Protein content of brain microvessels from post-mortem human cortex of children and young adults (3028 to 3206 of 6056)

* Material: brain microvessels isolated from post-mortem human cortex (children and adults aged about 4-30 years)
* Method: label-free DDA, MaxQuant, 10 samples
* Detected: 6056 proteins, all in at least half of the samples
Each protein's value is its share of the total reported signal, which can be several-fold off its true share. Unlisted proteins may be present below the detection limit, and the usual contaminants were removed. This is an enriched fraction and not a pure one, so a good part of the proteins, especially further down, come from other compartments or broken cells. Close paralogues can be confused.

* Dynein axonemal heavy chain 11 (DNAH11)  8.5 ppm
* Carnitine O-acetyltransferase (CRAT)  8.5 ppm
* Very long chain fatty acid elongase 7 (ELOVL7)  8.5 ppm
* Mitochondrial fission regulator 1-like (MTFR1L)  8.5 ppm
* CD276 antigen (CD276)  8.5 ppm
* RNA-binding protein RO60 (RO60)  8.5 ppm
* Golgin subfamily A member 2 (GOLGA2)  8.5 ppm
* Negative elongation factor B (NELFB)  8.5 ppm
* U2 small nuclear ribonucleoprotein B'' (SNRPB2)  8.5 ppm
* Protein MON2 homolog (MON2)  8.5 ppm
* Serine hydroxymethyltransferase, mitochondrial (SHMT2)  8.5 ppm
* Cleavage and polyadenylation specificity factor subunit 2 (CPSF2)  8.5 ppm
* Centrosomal protein of 170 kDa (CEP170)  8.5 ppm
* Ubiquitin carboxyl-terminal hydrolase isozyme L5 (UCHL5)  8.5 ppm
* Lysine-specific histone demethylase 1A (KDM1A)  8.4 ppm
* Hamartin (TSC1)  8.4 ppm
* Protein lifeguard 3 (TMBIM1)  8.4 ppm
* Phosphorylase b kinase regulatory subunit beta (PHKB)  8.4 ppm
* Focadhesin (FOCAD)  8.4 ppm
* Developmentally-regulated GTP-binding protein 1 (DRG1)  8.4 ppm
* Mitochondrial import receptor subunit TOM7 homolog (TOMM7)  8.4 ppm
* TSC22 domain family protein 1 (TSC22D1)  8.4 ppm
* Eukaryotic translation initiation factor 1A, X-chromosomal (EIF1AX/EIF1AY)  8.4 ppm
* Spermatid perinuclear RNA-binding protein (STRBP)  8.4 ppm
* Peptidyl-prolyl cis-trans isomerase FKBP4 (FKBP4)  8.4 ppm
* Deoxyribonuclease-1-like 1 (DNASE1L1)  8.4 ppm
* Serine/threonine-protein kinase 32C (STK32C)  8.4 ppm
* Synaptotagmin-like protein 4 (SYTL4)  8.4 ppm
* Trafficking protein particle complex subunit 9 (TRAPPC9)  8.3 ppm
* Developmentally-regulated GTP-binding protein 2 (DRG2)  8.3 ppm
* Nicotinate phosphoribosyltransferase (NAPRT)  8.3 ppm
* Gephyrin (GPHN)  8.3 ppm
* Forkhead box protein K1 (FOXK1)  8.3 ppm
* Ephexin-1 (NGEF)  8.3 ppm
* Putative ribosomal protein eL39-like 5 (RPL39P5/RPL39)  8.3 ppm
* Phosphatase and actin regulator 1 (PHACTR1)  8.3 ppm
* Serine/threonine-protein phosphatase PP1-gamma catalytic subunit (PPP1CC)  8.3 ppm
* ER membrane protein complex subunit 8 (EMC8)  8.2 ppm
* Protein O-GlcNAcase (OGA)  8.2 ppm
* Serine/threonine-protein phosphatase 2A activator (PTPA)  8.2 ppm
* Dual specificity mitogen-activated protein kinase kinase 3 (MAP2K3)  8.2 ppm
* UV excision repair protein RAD23 homolog A (RAD23A)  8.2 ppm
* Coiled-coil domain-containing protein 90B, mitochondrial (CCDC90B)  8.2 ppm
* Serine/threonine-protein kinase B-raf (BRAF)  8.2 ppm
* Protein diaphanous homolog 1 (DIAPH1)  8.2 ppm
* Golgi membrane protein 1 (GOLM1)  8.2 ppm
* Collagen alpha-1(XVI) chain (COL16A1)  8.2 ppm
* Actin, gamma-enteric smooth muscle (ACTG2)  8.2 ppm
* Iron-sulfur clusters transporter ABCB7, mitochondrial (ABCB7)  8.2 ppm
* Disks large homolog 2 (DLG2)  8.2 ppm
* SRC kinase signaling inhibitor 1 (SRCIN1)  8.2 ppm
* Conserved oligomeric Golgi complex subunit 6 (COG6)  8.2 ppm
* E3 ubiquitin-protein ligase MARCHF5 (MARCHF5)  8.2 ppm
* Epidermal growth factor receptor (EGFR)  8.2 ppm
* CD166 antigen (ALCAM)  8.2 ppm
* Phosphatidylinositol 4-phosphate 3-kinase C2 domain-containing subunit alpha (PIK3C2A)  8.2 ppm
* Plasma membrane ascorbate-dependent reductase CYBRD1 (CYBRD1)  8.2 ppm
* GTPase KRas (KRAS)  8.1 ppm
* Caskin-1 (CASKIN1)  8.1 ppm
* von Willebrand factor A domain-containing protein 8 (VWA8)  8.1 ppm
* Pre-mRNA-splicing factor ATP-dependent RNA helicase DHX16 (DHX16)  8.1 ppm
* Myogenesis-regulating glycosidase (MYORG)  8.1 ppm
* Metastasis-associated protein MTA1 (MTA1)  8.1 ppm
* Adenine phosphoribosyltransferase (APRT)  8.1 ppm
* Epimerase family protein SDR39U1 (SDR39U1)  8.1 ppm
* Carbonic anhydrase 2 (CA2)  8.1 ppm
* Epoxide hydrolase 4 (EPHX4)  8.1 ppm
* Band 4.1-like protein 5 (EPB41L5)  8.1 ppm
* Nuclear pore complex protein Nup85 (NUP85)  8.1 ppm
* Tuberin (TSC2)  8 ppm
* E3 ubiquitin-protein ligase LRSAM1 (LRSAM1)  8 ppm
* Novel acetylcholine receptor chaperone (TMEM35A)  8 ppm
* TBC1 domain family member 23 (TBC1D23)  8 ppm
* NT-3 growth factor receptor (NTRK3)  8 ppm
* Nephrocystin-3 (NPHP3)  8 ppm
* Trafficking protein particle complex subunit 5 (TRAPPC5)  8 ppm
* HLA class II histocompatibility antigen, DR alpha chain (HLA-DRA)  8 ppm
* RRP12-like protein (RRP12)  8 ppm
* Reticulocalbin-3 (RCN3)  8 ppm
* Proteasome inhibitor PI31 subunit (PSMF1)  8 ppm
* Ras-related protein Ral-B (RALB)  8 ppm
* Endoplasmic reticulum lectin 1 (ERLEC1)  8 ppm
* YTH domain-containing family protein 2 (YTHDF2)  8 ppm
* Insulin receptor (INSR)  8 ppm
* Serum amyloid A-4 protein (SAA4)  8 ppm
* Contactin-associated protein-like 2 (CNTNAP2)  7.9 ppm
* Peptidyl-prolyl cis-trans isomerase FKBP1A (FKBP1A)  7.9 ppm
* DnaJ homolog subfamily B member 6 (DNAJB6)  7.9 ppm
* Zinc finger protein 638 (ZNF638)  7.9 ppm
* Ribose-phosphate pyrophosphokinase 2 (PRPS2)  7.9 ppm
* Epithelial membrane protein 3 (EMP3)  7.9 ppm
* Na(+)/H(+) exchange regulatory cofactor NHE-RF1 (NHERF1)  7.9 ppm
* Protein adenylyltransferase SelO, mitochondrial (SELENOO)  7.9 ppm
* WD repeat-containing protein 26 (WDR26)  7.9 ppm
* Dedicator of cytokinesis protein 4 (DOCK4)  7.9 ppm
* Junctophilin-1 (JPH1)  7.9 ppm
* E3 ubiquitin-protein ligase RNF126 (RNF126)  7.9 ppm
* Interferon regulatory factor 2-binding protein 1 (IRF2BP1)  7.8 ppm
* HEAT repeat-containing protein 5A (HEATR5A)  7.8 ppm
* ADP-ribosylation factor GTPase-activating protein 1 (ARFGAP1)  7.8 ppm
* Phosphatidylinositol-3,5-bisphosphate 3-phosphatase MTMR6 (MTMR6)  7.8 ppm
* Serine/threonine-protein kinase N2 (PKN2)  7.8 ppm
* Stromal cell-derived factor 2 (SDF2)  7.8 ppm
* Cell adhesion molecule 1 (CADM1)  7.8 ppm
* Isochorismatase domain-containing protein 2 (ISOC2)  7.8 ppm
* Amyloid beta precursor protein binding family B member 1 (APBB1)  7.8 ppm
* DNA-directed RNA polymerases I, II, and III subunit RPABC3 (POLR2H)  7.8 ppm
* U6 snRNA-associated Sm-like protein LSm2 (LSM2)  7.8 ppm
* TRPM8 channel-associated factor 1 (TCAF1)  7.8 ppm
* Transcription factor COE1 (EBF1/EBF3)  7.8 ppm
* Dual specificity tyrosine-phosphorylation-regulated kinase 1A (DYRK1A)  7.8 ppm
* Exosome complex component MTR3 (EXOSC6)  7.8 ppm
* NAD(+) hydrolase SARM1 (SARM1)  7.8 ppm
* Phosphofurin acidic cluster sorting protein 2 (PACS2)  7.8 ppm
* Serine/arginine repetitive matrix protein 1 (SRRM1)  7.8 ppm
* ERO1-like protein alpha (ERO1A)  7.8 ppm
* VPS35 endosomal protein-sorting factor-like (VPS35L)  7.8 ppm
* CD109 antigen (CD109)  7.8 ppm
* ER membrane protein complex subunit 10 (EMC10)  7.8 ppm
* Mitogen-activated protein kinase kinase kinase kinase 5 (MAP4K5)  7.7 ppm
* Phospholipase D2 (PLD2)  7.7 ppm
* E3 ubiquitin-protein ligase NEDD4 (NEDD4)  7.7 ppm
* Aflatoxin B1 aldehyde reductase member 2 (AKR7A2)  7.7 ppm
* S-formylglutathione hydrolase (ESD)  7.7 ppm
* Very long chain fatty acid elongase 1 (ELOVL1)  7.7 ppm
* Hsp90 co-chaperone Cdc37 (CDC37)  7.7 ppm
* Medium-chain specific acyl-CoA dehydrogenase, mitochondrial (ACADM)  7.7 ppm
* T-cell immunomodulatory protein (ITFG1)  7.7 ppm
* Sushi repeat-containing protein SRPX (SRPX)  7.7 ppm
* Roundabout homolog 4 (ROBO4)  7.7 ppm
* T-complex protein 11-like protein 1 (TCP11L1)  7.7 ppm
* Proteasome subunit alpha type-4 (PSMA4)  7.7 ppm
* Sickle tail protein homolog (KIAA1217)  7.7 ppm
* Anamorsin (CIAPIN1)  7.7 ppm
* Branched-chain-amino-acid aminotransferase, mitochondrial (BCAT2)  7.7 ppm
* Stromal membrane-associated protein 2 (SMAP2)  7.7 ppm
* Poliovirus receptor (PVR)  7.7 ppm
* GATOR2 complex protein WDR59 (WDR59)  7.7 ppm
* Methylcrotonoyl-CoA carboxylase beta chain, mitochondrial (MCCC2)  7.7 ppm
* Membrane protein MLC1 (MLC1)  7.7 ppm
* PRKCA-binding protein (PICK1)  7.7 ppm
* Peptidyl-prolyl cis-trans isomerase G (PPIG)  7.7 ppm
* Rap guanine nucleotide exchange factor 1 (RAPGEF1)  7.6 ppm
* AMP deaminase 3 (AMPD3)  7.6 ppm
* Protein argonaute-1 (AGO1)  7.6 ppm
* EF-hand domain-containing protein D2 (EFHD2)  7.6 ppm
* SNW domain-containing protein 1 (SNW1)  7.6 ppm
* Tissue factor (F3)  7.6 ppm
* Kynurenine--oxoglutarate transaminase 3 (KYAT3)  7.6 ppm
* Phosphatidylinositol 3-kinase catalytic subunit type 3 (PIK3C3)  7.6 ppm
* Uridine 5'-monophosphate synthase (UMPS)  7.6 ppm
* Carbonic anhydrase 1 (CA1)  7.6 ppm
* Stromal cell-derived factor 1 (CXCL12)  7.6 ppm
* Dedicator of cytokinesis protein 2 (DOCK2)  7.5 ppm
* Pyridoxal phosphate homeostasis protein (PLPBP)  7.5 ppm
* Tyrosine-protein phosphatase non-receptor type 12 (PTPN12)  7.5 ppm
* 26S proteasome non-ATPase regulatory subunit 9 (PSMD9)  7.5 ppm
* Integrin alpha-2 (ITGA2)  7.5 ppm
* E3 ubiquitin-protein ligase TRIM22 (TRIM22)  7.5 ppm
* Activin receptor type-1 (ACVR1)  7.5 ppm
* Inactive ubiquitin thioesterase OTULINL (OTULINL)  7.5 ppm
* Transmembrane reductase CYB561D2 (CYB561D2)  7.5 ppm
* AMSH-like protease (STAMBPL1)  7.5 ppm
* Calmin (CLMN)  7.5 ppm
* Probable ATP-dependent RNA helicase DDX27 (DDX27)  7.5 ppm
* RNA helicase aquarius (AQR)  7.4 ppm
* Eukaryotic translation initiation factor 5B (EIF5B)  7.4 ppm
* Signal recognition particle subunit SRP54 (SRP54)  7.4 ppm
* [F-actin]-monooxygenase MICAL3 (MICAL3)  7.4 ppm
* TGF-beta-activated kinase 1 and MAP3K7-binding protein 1 (TAB1)  7.3 ppm
* Eukaryotic translation initiation factor 3 subunit J (EIF3J)  7.3 ppm
* GTP-binding protein 4 (GTPBP4)  7.3 ppm
* Guided entry of tail-anchored proteins factor 1 (GET1)  7.3 ppm
* GTP-binding protein REM 1 (REM1)  7.3 ppm
* Inositol polyphosphate 5-phosphatase OCRL (OCRL)  7.3 ppm
* ELMO domain-containing protein 2 (ELMOD2)  7.3 ppm
* Large neutral amino acids transporter small subunit 2 (SLC7A8)  7.3 ppm
* Transaldolase (TALDO1)  7.3 ppm
* 2-hydroxyacylsphingosine 1-beta-galactosyltransferase (UGT8)  7.3 ppm